**Lipid species in human liver cancer cell lines**

Hepatocellular and other liver cancer cell lines from the Cancer Cell Line Encyclopedia were cultured without treatment. Lipids were extracted with isopropanol and profiled with a targeted LC-MS method in positive ion mode.

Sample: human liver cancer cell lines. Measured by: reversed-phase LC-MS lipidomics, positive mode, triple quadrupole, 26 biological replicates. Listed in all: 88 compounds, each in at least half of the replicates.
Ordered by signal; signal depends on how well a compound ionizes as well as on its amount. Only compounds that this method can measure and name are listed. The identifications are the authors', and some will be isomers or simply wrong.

Rank	Metabolite	Seen in
1	PC 34:1	26/26
2	PC 32:1	26/26
3	PC 36:2	26/26
4	PC 34:2	26/26
5	SM 34:1;O2	26/26
6	SM 40:1;O2	26/26
7	PC 36:1	26/26
8	SM with a 24:1 acyl chain	26/26
9	PC 36:4	26/26
10	PC 36:3	26/26
11	SM with a 22:1 acyl chain	26/26
12	PC 32:0	26/26
13	TG 52:2	26/26
14	PC 38:5	26/26
15	PC 38:4	26/26
16	PC 38:6	26/26
17	PC 38:2	26/26
18	SM 34:2;O2	26/26
19	TG 54:3	26/26
20	LPC 16:0	26/26
21	TG 50:1	26/26
22	PC 32:2	26/26
23	TG 54:2	26/26
24	TG 50:2	26/26
25	TG 52:3	26/26
26	TG 52:1	24/26
27	LPC 18:0	26/26
28	CE 18:1	25/26
29	LPC 20:3	26/26
30	SM with a 14:0 acyl chain	26/26
31	TG 56:3	25/26
32	SM with a 24:0 acyl chain	20/26
33	LPC 20:4	26/26
34	TG 54:4	26/26
35	LPC 18:1	26/26
36	TG 48:1	25/26
37	TG 48:2	26/26
38	DG 34:1	26/26
39	TG 50:3	25/26
40	DG 34:2	26/26
41	CE 22:6	24/26
42	CE 20:4	26/26
43	TG 56:8	23/26
44	PC 34:3	25/26
45	TG 52:4	20/26
46	CE 18:2	26/26
47	TG 56:4	24/26
48	TG 54:5	24/26
49	TG 56:6	23/26
50	DG 36:1	26/26
51	TG 54:6	26/26
52	TG 56:2	23/26
53	TG 56:5	23/26
54	PC 34:4	23/26
55	SM with a 18:1 acyl chain	26/26
56	TG 56:7	20/26
57	TG 46:1	22/26
58	SM with a 18:0 acyl chain	22/26
59	DG 36:2	26/26
60	TG 54:1	21/26
61	TG 48:0	24/26
62	TG 54:7	25/26
63	PC 40:6	18/26
64	TG 58:7	25/26
65	CE 16:1	25/26
66	LPE 18:0	25/26
67	LPE 22:6	26/26
68	TG 46:2	17/26
69	TG 58:6	26/26
70	TG 52:5	22/26
71	TG 58:8	23/26
72	TG 50:0	21/26
73	TG 46:0	17/26
74	CE 16:0	26/26
75	LPE 18:1	25/26
76	TG 48:3	20/26
77	CE 20:5	25/26
78	CE 20:3	25/26
79	LPC 22:6	23/26
80	LPE 16:0	25/26
81	LPC 16:1	24/26
82	CE 18:0	22/26
83	CE 18:3	23/26
84	LPE 20:4	19/26
85	SM with a 18:2 acyl chain	14/26
86	CE 14:0	25/26
87	LPC 18:2	19/26
88	LPC 14:0	17/26

Membrane phosphatidylcholines and sphingomyelins head the list, but storage lipids are prominent too: TG 52:2 ranks among the top fifteen and several other triacylglycerols and diacylglycerols such as DG 34:1 follow. Hepatocyte-derived cells synthesise and store triacylglycerol actively, which fits this pattern.